Gallus gallus ATOX1 (HMA domain-containing protein) [F1P2A1]

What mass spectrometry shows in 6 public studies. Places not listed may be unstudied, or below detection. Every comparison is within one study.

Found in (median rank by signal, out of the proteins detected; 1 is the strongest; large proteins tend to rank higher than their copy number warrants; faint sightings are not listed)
• chondrogenic micromass culture; #1300 of 5900 (1 study)
• skeletal muscle; #660 of 1000 (1 study)
• DT40 cells; #3000 of 6100 (1 study)
• bursa of Fabricius (Gallus gallus with Reticuloendotheliosis virus); #3200 of 5600 (1 study)
• midbrain; #4000 of 5800 (1 study)

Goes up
• day 15 vs day 1 of chondrogenic culture, in chondrogenic micromass cultures from chicken embryonic limb bud chondroprogenitor cells: 1.9× (n=3)
• day 6 vs day 1 of chondrogenic culture, in chondrogenic micromass cultures from chicken embryonic limb bud chondroprogenitor cells: 1.8× (n=3)

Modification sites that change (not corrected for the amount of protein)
• S69 phosphorylation (F1P2A1): diapause (cold storage at 16 °C for about a week) vs fresh, in chicken embryos (blastoderm): 1.4× higher (n=3)
• S69 phosphorylation (F1P2A1): 4 h incubation at 37.8 °C vs diapause, in chicken embryos (blastoderm): 1.4× lower (n=3)